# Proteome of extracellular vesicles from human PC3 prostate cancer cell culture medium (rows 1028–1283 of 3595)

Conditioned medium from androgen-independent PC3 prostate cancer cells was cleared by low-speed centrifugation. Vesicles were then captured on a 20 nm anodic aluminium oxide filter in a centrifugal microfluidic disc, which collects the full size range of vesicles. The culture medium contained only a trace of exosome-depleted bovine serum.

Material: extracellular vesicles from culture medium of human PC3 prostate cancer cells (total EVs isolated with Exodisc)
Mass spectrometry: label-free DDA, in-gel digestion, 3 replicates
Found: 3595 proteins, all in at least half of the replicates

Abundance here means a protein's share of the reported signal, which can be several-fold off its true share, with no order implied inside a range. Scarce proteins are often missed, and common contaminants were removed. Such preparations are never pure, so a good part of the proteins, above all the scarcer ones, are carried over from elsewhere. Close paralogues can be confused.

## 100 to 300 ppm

| gene | description | known location |
| --- | --- | --- |
| ABCF1 | ATP-binding cassette sub-family F member 1 | cytoplasm and nucleus |
| ACADM | Medium-chain specific acyl-CoA dehydrogenase, mitochondrial | mitochondrion |
| ACOT1 | Acyl-coenzyme A thioesterase 1 | cytoplasm and cytosol |
| ADH5 | Alcohol dehydrogenase class-3 | cytoplasm |
| AIMP1 | Aminoacyl tRNA synthase complex-interacting multifunctional protein 1 | nucleus and cytoplasm |
| APOBEC3C | DNA dC->dU-editing enzyme APOBEC-3C | nucleus and cytoplasm |
| BCAP31 | B-cell receptor-associated protein 31 | endoplasmic reticulum |
| BYSL | Bystin | cytoplasm and nucleus |
| CDK5RAP3 | CDK5 regulatory subunit-associated protein 3 | endoplasmic reticulum and cytoplasm |
| COPS4 | COP9 signalosome complex subunit 4 | cytoplasm and nucleus |
| CSTF3 | Cleavage stimulation factor subunit 3 | nucleus |
| DCAF11 | DDB1- and CUL4-associated factor 11 |  |
| DDX21 | Nucleolar RNA helicase 2 | nucleus and nucleolus |
| DEK | Protein DEK | nucleus |
| DHODH | Dihydroorotate dehydrogenase (quinone), mitochondrial | mitochondrion |
| DLG1 | Disks large homolog 1 | cell membrane and basolateral cell membrane |
| DRG2 | Developmentally-regulated GTP-binding protein 2 | nucleus and cytoplasm |
| EEF1D | Elongation factor 1-delta | nucleus |
| EIF3D | Eukaryotic translation initiation factor 3 subunit D | cytoplasm |
| EIF4G2 | Eukaryotic translation initiation factor 4 gamma 2 |  |
| ERLIN1 | Erlin-1 | endoplasmic reticulum |
| ERVK-18 | Endogenous retrovirus group K member 18 Env polyprotein | cell membrane and virion |
| ETFB | Electron transfer flavoprotein subunit beta | mitochondrion |
| FLII | Protein flightless-1 homolog | nucleus and cytoplasm |
| GOPC | Golgi-associated PDZ and coiled-coil motif-containing protein | cytoplasm and Golgi |
| GSDMA | Gasdermin-A | cytoplasm and perinuclear region |
| GSS | Glutathione synthetase |  |
| HEBP1 | Heme-binding protein 1 | cytoplasm |
| HS6ST1 | Heparan-sulfate 6-O-sulfotransferase 1 | membrane |
| IGF2BP2 | Insulin-like growth factor 2 mRNA-binding protein 2 | nucleus and cytoplasm |
| LSM12 | Protein LSM12 | cytoplasm |
| MAD1L1 | Mitotic spindle assembly checkpoint protein MAD1 | nucleus and chromosome |
| MAN2C1 | Alpha-mannosidase 2C1 | cytoplasm |
| MCM2 | DNA replication licensing factor MCM2 | nucleus and chromosome |
| MCTS1 | Malignant T-cell-amplified sequence 1 | cytoplasm |
| MMUT | Methylmalonyl-CoA mutase, mitochondrial | mitochondrion and cytoplasm |
| MRPL16 | Large ribosomal subunit protein uL16m | mitochondrion |
| MT-CO2 | Cytochrome c oxidase subunit 2 | mitochondrion |
| MYO1D | Unconventional myosin-Id | cytoplasm and perikaryon |
| NCAM2 | Neural cell adhesion molecule 2 | cell membrane |
| NCCRP1 | F-box only protein 50 | cytoplasm |
| NDUFV1 | NADH dehydrogenase [ubiquinone] flavoprotein 1, mitochondrial | mitochondrion |
| NIT2 | Omega-amidase NIT2 | cytoplasm |
| NT5C2 | Cytosolic purine 5'-nucleotidase | cytoplasm and cytosol |
| NT5DC2 | 5'-nucleotidase domain-containing protein 2 | cytoplasm |
| NUDT5 | ADP-sugar pyrophosphatase | nucleus |
| NUP155 | Nuclear pore complex protein Nup155 | nucleus and nuclear pore complex |
| P4HA2 | Prolyl 4-hydroxylase subunit alpha-2 | endoplasmic reticulum |
| PCCB | Propionyl-CoA carboxylase beta chain, mitochondrial | mitochondrion |
| PDPR | Pyruvate dehydrogenase phosphatase regulatory subunit, mitochondrial | mitochondrion |
| PLOD2 | Procollagen-lysine,2-oxoglutarate 5-dioxygenase 2 | rough endoplasmic reticulum membrane |
| PLOD3 | Multifunctional procollagen lysine hydroxylase and glycosyltransferase LH3 | rough endoplasmic reticulum and endoplasmic reticulum |
| PRDX5 | Peroxiredoxin-5, mitochondrial | mitochondrion and cytoplasm |
| PRKACB | cAMP-dependent protein kinase catalytic subunit beta | cytoplasm and cell membrane |
| PTPN11 | Tyrosine-protein phosphatase non-receptor type 11 | cytoplasm and nucleus |
| RDX | Radixin | cell membrane and cytoplasm |
| RPS14 | Small ribosomal subunit protein uS11 | cytoplasm and nucleus |
| RPS26 | Small ribosomal subunit protein eS26 | cytoplasm and cytosol |
| SF1 | Splicing factor 1 | nucleus |
| SHTN1 | Shootin-1 | perikaryon and cell projection |
| SMYD3 | Histone-lysine N-methyltransferase SMYD3 | cytoplasm and nucleus |
| SNRPD1 | Small nuclear ribonucleoprotein Sm D1 | cytoplasm and cytosol |
| SRM | Spermidine synthase |  |
| STT3A | Dolichyl-diphosphooligosaccharide--protein glycosyltransferase subunit STT3A | endoplasmic reticulum |
| TCAF1 | TRPM8 channel-associated factor 1 | cell membrane |
| TFG | Protein TFG | endoplasmic reticulum |
| TIMM44 | Mitochondrial import inner membrane translocase subunit TIM44 | mitochondrion |
| TTLL12 | Tubulin--tyrosine ligase-like protein 12 | cytoplasm and midbody |
| UBE2D3 | Ubiquitin-conjugating enzyme E2 D3 | cell membrane and endosome membrane |
| UBE3A | Ubiquitin-protein ligase E3A | cytoplasm and nucleus |
| WASHC5 | WASH complex subunit 5 | cytoplasm and cytosol |
| XRN1 | 5'-3' exoribonuclease 1 | cytoplasm |
| YKT6 | Synaptobrevin homolog YKT6 | cytoplasm and cytosol |
| YTHDF2 | YTH domain-containing family protein 2 | cytoplasm and cytosol |

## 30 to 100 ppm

| gene | protein name | known location |
| --- | --- | --- |
| ABCF2 | ATP-binding cassette sub-family F member 2 |  |
| ABHD14B | Putative protein-lysine deacylase ABHD14B | cytoplasm and nucleus |
| ABHD2 | Monoacylglycerol lipase ABHD2 | cell projection and cilium |
| ACADS | Short-chain specific acyl-CoA dehydrogenase, mitochondrial | mitochondrion |
| ADNP | Activity-dependent neuroprotector homeobox protein | nucleus and chromosome |
| ALDH2 | Aldehyde dehydrogenase, mitochondrial | mitochondrion |
| ALDH7A1 | Alpha-aminoadipic semialdehyde dehydrogenase | cytoplasm and cytosol |
| AP1B1 | AP-1 complex subunit beta-1 | Golgi and cytoplasmic vesicle |
| AP1G1 | AP-1 complex subunit gamma-1 | Golgi and cytoplasmic vesicle |
| AP2M1 | AP-2 complex subunit mu | cell membrane and membrane |
| AP3D1 | AP-3 complex subunit delta-1 | cytoplasm and Golgi |
| APOD | Apolipoprotein D | secreted |
| ARHGEF18 | Rho guanine nucleotide exchange factor 18 | cytoplasm and cytoskeleton |
| ARL1 | ADP-ribosylation factor-like protein 1 | Golgi and membrane |
| ARPC1A | Actin-related protein 2/3 complex subunit 1A | cytoplasm and cytoskeleton |
| ATAD3A | ATPase family AAA domain-containing protein 3A | mitochondrion |
| ATL3 | Atlastin-3 | endoplasmic reticulum |
| ATP13A1 | Endoplasmic reticulum transmembrane helix translocase | endoplasmic reticulum |
| ATP1B1 | Sodium/potassium-transporting ATPase subunit beta-1 | cell membrane and apical cell membrane |
| ATP1B3 | Sodium/potassium-transporting ATPase subunit beta-3 | apical cell membrane and basolateral cell membrane |
| ATP5PB | ATP synthase peripheral stalk subunit b, mitochondrial | mitochondrion |
| ATP6V1C1 | V-type proton ATPase subunit C 1 | cytoplasmic vesicle and secretory vesicle |
| B4GAT1 | Beta-1,4-glucuronyltransferase 1 | Golgi |
| BABAM2 | BRISC and BRCA1-A complex member 2 | cytoplasm and nucleus |
| BCAM | Basal cell adhesion molecule | cell membrane |
| BCKDHA | 2-oxoisovalerate dehydrogenase subunit alpha, mitochondrial | mitochondrion |
| BPNT1 | 3'(2'),5'-bisphosphate nucleotidase 1 |  |
| BUB3 | Mitotic checkpoint protein BUB3 | nucleus and chromosome |
| CAMK2G | Calcium/calmodulin-dependent protein kinase type II subunit gamma | sarcoplasmic reticulum membrane |
| CASK | Peripheral plasma membrane protein CASK | nucleus and cytoplasm |
| CKMT1A | Creatine kinase U-type, mitochondrial | mitochondrion |
| CLPX | ATP-dependent clpX-like chaperone, mitochondrial | mitochondrion |
| CLTA | Clathrin light chain A | cytoplasmic vesicle membrane and membrane |
| CMPK1 | UMP-CMP kinase | nucleus and cytoplasm |
| CNP | 2',3'-cyclic-nucleotide 3'-phosphodiesterase | membrane and melanosome |
| COL6A2 | Collagen alpha-2(VI) chain | secreted and extracellular space |
| COMMD3 | COMM domain-containing protein 3 | cytoplasm and nucleus |
| COPE | Coatomer subunit epsilon | cytoplasm and Golgi |
| COPG2 | Coatomer subunit gamma-2 | cytoplasm and cytosol |
| CORO1B | Coronin-1B | cytoplasm and cytoskeleton |
| CRYZL1 | Quinone oxidoreductase-like protein 1 | early endosome |
| CTSA | Lysosomal protective protein | lysosome |
| CTSZ | Cathepsin Z | lysosome |
| CTTN | Src substrate cortactin | cytoplasm and cytoskeleton |
| CUL4B | Cullin-4B | cytoplasm and nucleus |
| DDX39B | Spliceosome RNA helicase DDX39B | nucleus and cytoplasm |
| ECPAS | Proteasome adapter and scaffold protein ECM29 | endoplasmic reticulum and endosome |
| EEF1A2 | Elongation factor 1-alpha 2 | endoplasmic reticulum |
| EEF1E1 | Eukaryotic translation elongation factor 1 epsilon-1 | cytoplasm and cytosol |
| EGFR | Epidermal growth factor receptor | cell membrane and endoplasmic reticulum |
| EIF2B1 | Translation initiation factor eIF2B subunit alpha | cytoplasm and cytosol |
| EIF3H | Eukaryotic translation initiation factor 3 subunit H | cytoplasm |
| ELMO2 | Engulfment and cell motility protein 2 | cytoplasm and cytosol |
| EMC7 | Endoplasmic reticulum membrane protein complex subunit 7 | endoplasmic reticulum |
| ENAH | Protein enabled homolog | cytoplasm and cytoskeleton |
| ENPP2 | Autotaxin | secreted |
| ERGIC2 | Endoplasmic reticulum-Golgi intermediate compartment protein 2 | endoplasmic reticulum and Golgi |
| ERGIC3 | Endoplasmic reticulum-Golgi intermediate compartment protein 3 | endoplasmic reticulum and Golgi |
| FARSA | Phenylalanine--tRNA ligase alpha subunit | cytoplasm |
| FDXR | NADPH:adrenodoxin oxidoreductase, mitochondrial | mitochondrion |
| FERMT3 | Fermitin family homolog 3 | cell projection and podosome |
| FNTB | Protein farnesyltransferase subunit beta |  |
| FXR1 | RNA-binding protein FXR1 | cytoplasm and cytoplasmic ribonucleoprotein granule |
| GALNT2 | Polypeptide N-acetylgalactosaminyltransferase 2 | Golgi and secreted |
| GBA1 | Lysosomal acid glucosylceramidase | lysosome |
| GLE1 | mRNA export factor GLE1 | nucleus and cytoplasm |
| GLIPR2 | Golgi-associated plant pathogenesis-related protein 1 | Golgi |
| GNA11 | Guanine nucleotide-binding protein subunit alpha-11 | cell membrane and cytoplasm |
| GNA13 | Guanine nucleotide-binding protein subunit alpha-13 | cell membrane and melanosome |
| GTPBP4 | GTP-binding protein 4 | nucleus and nucleolus |
| HDGFL3 | Hepatoma-derived growth factor-related protein 3 | nucleus |
| HM13 | Signal peptide peptidase | endoplasmic reticulum and membrane |
| HMGB2 | High mobility group protein B2 | nucleus and chromosome |
| HNRNPA0 | Heterogeneous nuclear ribonucleoprotein A0 | nucleus |
| HNRNPF | Heterogeneous nuclear ribonucleoprotein F | nucleus and nucleoplasm |
| HRAS | GTPase HRas | cell membrane and Golgi |
| IMPA1 | Inositol monophosphatase 1 | cytoplasm |
| IMPACT | Protein IMPACT | cytoplasm |
| ITGB5 | Integrin beta-5 | cell membrane |
| LACTB2 | Endoribonuclease LACTB2 | mitochondrion |
| LBR | Delta(14)-sterol reductase LBR | nucleus and endoplasmic reticulum |
| MAK16 | Protein MAK16 homolog | nucleus and nucleolus |
| MAN2B1 | Lysosomal alpha-mannosidase | lysosome |
| MAPK1 | Mitogen-activated protein kinase 1 | cytoplasm and cytoskeleton |
| MAT2A | S-adenosylmethionine synthase isoform type-2 |  |
| MGST1 | Microsomal glutathione S-transferase 1 | endoplasmic reticulum and mitochondrion |
| MINK1 | Misshapen-like kinase 1 | cytoplasm and postsynaptic density |
| MLKL | Mixed lineage kinase domain-like protein | cytoplasm and cell membrane |
| MRPL43 | Large ribosomal subunit protein mL43 | mitochondrion |
| MRPS22 | Small ribosomal subunit protein mS22 | mitochondrion |
| MTCH2 | Mitochondrial carrier homolog 2 | mitochondrion |
| MYBBP1A | Myb-binding protein 1A | cytoplasm and nucleus |
| MYG1 | MYG1 exonuclease | nucleus and nucleoplasm |
| NANS | N-acetylneuraminate-9-phosphate synthase |  |
| NCBP1 | Nuclear cap-binding protein subunit 1 | nucleus and cytoplasm |
| NCSTN | Nicastrin | membrane and cytoplasmic vesicle membrane |
| NFIX | Nuclear factor 1 X-type | nucleus |
| NHERF2 | Na(+)/H(+) exchange regulatory cofactor NHE-RF2 | endomembrane system and nucleus |
| NHLRC2 | NHL repeat-containing protein 2 | cytoplasm and cytosol |
| NID1 | Nidogen-1 | secreted and extracellular space |
| NSFL1C | NSFL1 cofactor p47 | nucleus and Golgi |
| NUP107 | Nuclear pore complex protein Nup107 | nucleus and nuclear pore complex |
| NUP205 | Nuclear pore complex protein Nup205 | nucleus and nuclear pore complex |
| OPA1 | Dynamin-like GTPase OPA1, mitochondrial | mitochondrion |
| PABPC4 | Polyadenylate-binding protein 4 | cytoplasm |
| PAFAH1B1 | Platelet-activating factor acetylhydrolase IB subunit beta | cytoplasm and cytoskeleton |
| PAFAH1B2 | Platelet-activating factor acetylhydrolase IB subunit alpha2 | cytoplasm |
| PARVB | Beta-parvin | cell junction and focal adhesion |
| PDHA1 | Pyruvate dehydrogenase E1 component subunit alpha, somatic form, mitochondrial | mitochondrion |
| PDHB | Pyruvate dehydrogenase E1 component subunit beta, mitochondrial | mitochondrion |
| PFAS | Phosphoribosylformylglycinamidine synthase | cytoplasm |
| PFN2 | Profilin-2 | cytoplasm and cytoskeleton |
| PKP1 | Plakophilin-1 | cell junction and desmosome |
| PKP3 | Plakophilin-3 | nucleus and cell junction |
| PLA2G7 | Platelet-activating factor acetylhydrolase | secreted and extracellular space |
| POLD1 | DNA polymerase delta catalytic subunit | nucleus |
| PPIE | Peptidyl-prolyl cis-trans isomerase E | nucleus |
| PPP2R2A | Serine/threonine-protein phosphatase 2A 55 kDa regulatory subunit B alpha isoform |  |
| PRCP | Lysosomal Pro-X carboxypeptidase | lysosome |
| PRKAR1A | cAMP-dependent protein kinase type I-alpha regulatory subunit | cell membrane |
| PSIP1 | PC4 and SFRS1-interacting protein | nucleus |
| PSME1 | Proteasome activator complex subunit 1 |  |
| PTGES2 | Prostaglandin E synthase 2 | Golgi and cytoplasm |
| PTPN1 | Tyrosine-protein phosphatase non-receptor type 1 | endoplasmic reticulum |
| PYCR1 | Pyrroline-5-carboxylate reductase 1, mitochondrial | mitochondrion |
| RAB18 | Ras-related protein Rab-18 | endoplasmic reticulum and Golgi |
| RAB1B | Ras-related protein Rab-1B | cytoplasm and membrane |
| RAB5C | Ras-related protein Rab-5C | cell membrane and early endosome membrane |
| RAD50 | DNA repair protein RAD50 | nucleus and chromosome |
| RALA | Ras-related protein Ral-A | cell membrane and cleavage furrow |
| RANGAP1 | Ran GTPase-activating protein 1 | cytoplasm and nucleus |
| RECQL | ATP-dependent DNA helicase Q1 | nucleus |
| RFC4 | Replication factor C subunit 4 | nucleus |
| RPL10 | Large ribosomal subunit protein uL16 | cytoplasm |
| RPL26L1 | Ribosomal protein uL24-like |  |
| RPL27A | Large ribosomal subunit protein uL15 | cytoplasm |
| RPS12 | Small ribosomal subunit protein eS12 | cytoplasm and nucleus |
| RUFY1 | RUN and FYVE domain-containing protein 1 | early endosome membrane |
| SAMHD1 | Deoxynucleoside triphosphate triphosphohydrolase SAMHD1 | nucleus and chromosome |
| SAMM50 | Sorting and assembly machinery component 50 homolog | mitochondrion and cytoplasm |
| SBDS | Ribosome maturation protein SBDS | cytoplasm and nucleus |
| SCARB2 | Lysosome membrane protein 2 | lysosome |
| SEC13 | Protein SEC13 homolog | cytoplasmic vesicle and copii-coated vesicle membrane |
| SELENBP1 | Methanethiol oxidase | nucleus and cytoplasm |
| SEPTIN8 | Septin-8 | cytoplasm and cytoskeleton |
| SERPINB5 | Serpin B5 | secreted and extracellular space |
| SERPINE2 | Glia-derived nexin | secreted and extracellular space |
| SF3A1 | Splicing factor 3A subunit 1 | nucleus |
| SHMT1 | Serine hydroxymethyltransferase, cytosolic | cytoplasm |
| SLC16A1 | Monocarboxylate transporter 1 | cell membrane and basolateral cell membrane |
| SLC16A3 | Monocarboxylate transporter 4 | cell membrane and basolateral cell membrane |
| SLC25A4 | ADP/ATP translocase 1 | mitochondrion and membrane |
| SNRPD3 | Small nuclear ribonucleoprotein Sm D3 | cytoplasm and cytosol |
| SNX2 | Sorting nexin-2 | early endosome membrane and cell projection |
| SOD2 | Superoxide dismutase [Mn], mitochondrial | mitochondrion |
| SPAG9 | C-Jun-amino-terminal kinase-interacting protein 4 | cytoplasm and perinuclear region |
| SRI | Sorcin | cytoplasm and sarcoplasmic reticulum membrane |
| SSBP1 | Single-stranded DNA-binding protein, mitochondrial | mitochondrion |
| ST14 | Suppressor of tumorigenicity 14 protein | membrane |
| STOML2 | Stomatin-like protein 2, mitochondrial | cell membrane and mitochondrion |
| TBCD | Tubulin-specific chaperone D | cell junction and tight junction |
| TBRG4 | FAST kinase domain-containing protein 4 | mitochondrion |
| TECR | Very-long-chain enoyl-CoA reductase | endoplasmic reticulum |
| TIMM50 | Mitochondrial import inner membrane translocase subunit TIM50 | mitochondrion and nucleus |
| TIPRL | TIP41-like protein | cytoplasm |
| TMED2 | Transmembrane emp24 domain-containing protein 2 | cytoplasmic vesicle membrane and cytoplasmic vesicle |
| TMEM214 | Transmembrane protein 214 | endoplasmic reticulum |
| TRA2B | Transformer-2 protein homolog beta | nucleus |
| TRAPPC11 | Trafficking protein particle complex subunit 11 | Golgi |
| TRIP11 | Thyroid receptor-interacting protein 11 | Golgi and cytoplasm |
| TSNAX | Translin-associated protein X | cytoplasm and perinuclear region |
| UBAP2 | Ubiquitin-associated protein 2 | nucleus and chromosome |
| UBE2I | SUMO-conjugating enzyme UBC9 | nucleus and cytoplasm |
| UBE2L3 | Ubiquitin-conjugating enzyme E2 L3 | nucleus and cytoplasm |
| UBE2O | (E3-independent) E2 ubiquitin-conjugating enzyme | cytoplasm and nucleus |
| UMPS | Uridine 5'-monophosphate synthase |  |
| USP15 | Ubiquitin carboxyl-terminal hydrolase 15 | cytoplasm and nucleus |
| UTP25 | U3 small nucleolar RNA-associated protein 25 homolog | nucleus and nucleolus |
| VPS13A | Intermembrane lipid transfer protein VPS13A | mitochondrion and endoplasmic reticulum |
| VPS29 | Vacuolar protein sorting-associated protein 29 | cytoplasm and membrane |
| XPNPEP1 | Xaa-Pro aminopeptidase 1 | cytoplasm and cytosol |
| ZC3HAV1 | Zinc finger CCCH-type antiviral protein 1 | cytoplasm and nucleus |